## Arginine--tRNA ligase (argS), Helicobacter pylori [Q9ZMB9]

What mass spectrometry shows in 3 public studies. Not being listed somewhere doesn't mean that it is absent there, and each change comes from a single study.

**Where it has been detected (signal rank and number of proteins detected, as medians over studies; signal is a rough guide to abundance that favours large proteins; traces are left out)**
cultured cells | #370 of 1100 (3 studies, 350 to 590)

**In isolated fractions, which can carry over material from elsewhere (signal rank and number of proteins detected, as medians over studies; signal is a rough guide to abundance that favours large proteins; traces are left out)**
cultured cells, shaving supernatant | #110 of 800 (1 study)

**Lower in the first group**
shaving supernatant of live Helicobacter pylori strain J99 cells; trypsin shaving vs no trypsin, 10 min, unfixed cells: 2.9x (n=4)
shaving supernatant of live Helicobacter pylori strain J99 cells; trypsin shaving vs no trypsin, 20 min, unfixed cells: 3x (n=4)
shaving supernatant of live Helicobacter pylori strain J99 cells; trypsin shaving vs no trypsin, 30 min, unfixed cells: 3.1x (n=4)